Stx6 Syntaxin-6, Rattus norvegicus [Q63635]

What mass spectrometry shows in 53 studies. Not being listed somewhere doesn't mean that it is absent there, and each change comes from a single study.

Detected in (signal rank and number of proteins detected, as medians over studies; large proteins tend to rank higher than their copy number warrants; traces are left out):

heart ventricle: no. 530 of 2100 (1 study)
prostate: no. 1300 of 3900 (1 study)
cultured neuronal cells: no. 1800 of 6300 (1 study)
cerebellum molecular layer: no. 1700 of 5100 (1 study)
cerebral cortex: no. 1500 of 3900 (1 study)
cerebellar white matter: no. 1900 of 4900 (1 study)
medial amygdala: no. 1900 of 4500 (1 study)
lung: no. 2400 of 7600 (2 studies, 2200 to 2700)
medial prefrontal cortex: no. 1900 of 4500 (1 study)
right atrium: no. 2200 of 5700 (1 study)
hippocampus: no. 1900 of 4600 (8 studies, middle half 1700 to 2100)
spinal cord: no. 2100 of 5500 (4 studies, 1500 to 3000)
R28 cells: no. 1900 of 4200 (1 study)
left atrium: no. 2200 of 5600 (1 study)
neocortex: no. 1800 of 3300 (1 study)
brain: no. 1900 of 3500 (5 studies, 1800 to 2100)
nucleus accumbens: no. 2500 of 5900 (2 studies, 2000 to 3000)
primitive heart tube: no. 2800 of 7100 (1 study)
frontal cortex: no. 2600 of 5800 (2 studies, 2200 to 3000)
bone marrow mesenchymal stromal cells: no. 3200 of 7300 (1 study)
heart primordium: no. 3200 of 7200 (1 study)
left ventricle: no. 2800 of 5400 (1 study)
cortical neurons: no. 2600 of 4700 (1 study)
lateral septum: no. 2300 of 3800 (1 study)
cardiomyocytes: no. 2600 of 4700 (2 studies, 1700 to 3500)
atrial cardiomyocytes: no. 2500 of 4400 (1 study)
oligodendrocyte precursor cells: no. 2300 of 3400 (1 study)
glomerulus: no. 3200 of 6200 (1 study)
kidney: no. 3500 of 7300 (3 studies, 3100 to 4100)
heart: no. 2700 of 4400 (2 studies, 1400 to 4100)
PC12 cells: no. 2600 of 3900 (1 study)
NR8383 cells: no. 3300 of 6000 (1 study)
trigeminal ganglion: no. 3000 of 4800 (1 study)
right ventricle: no. 3100 of 5300 (1 study)
INS-1 cells: no. 3100 of 5000 (1 study)
kidney tubules: no. 3400 of 5900 (1 study)
INS-1E cells: no. 4500 of 10000 (1 study)
submandibular gland: no. 3200 of 4700 (1 study)
neurointermediate lobe of pituitary: no. 4700 of 7000 (1 study)

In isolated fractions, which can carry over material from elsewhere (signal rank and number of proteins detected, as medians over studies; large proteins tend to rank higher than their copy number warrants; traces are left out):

brain, synaptic vesicles: no. 300 of 2300 (2 studies, 240 to 360)
L6 myoblasts, membranes: no. 1600 of 6200 (1 study)

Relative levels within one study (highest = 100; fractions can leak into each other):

right atrium 100, left atrium 80, left ventricle 50, right ventricle 40
fractions of INS-1E cells: membranes 100, nucleus 69, whole 68, cytoplasm 11

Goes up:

supravalvar aortic stenosis vs sham control, both sedentary, in left ventricle myocardium of adult Wistar rats: 6.2× (n=10)

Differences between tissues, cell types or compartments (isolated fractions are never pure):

synaptic vesicle fraction vs synaptosome fraction, in Rattus norvegicus brain: 2.4× higher (n=3)
cytoplasm vs total lysate, in Rattus norvegicus INS-1E cells: 7.6× lower (n=3)
left atrium vs left ventricle, in heart tissue of rats: 1.6× higher (n=3)
right atrium vs right ventricle, in heart tissue of rats: 2.5× higher (n=3)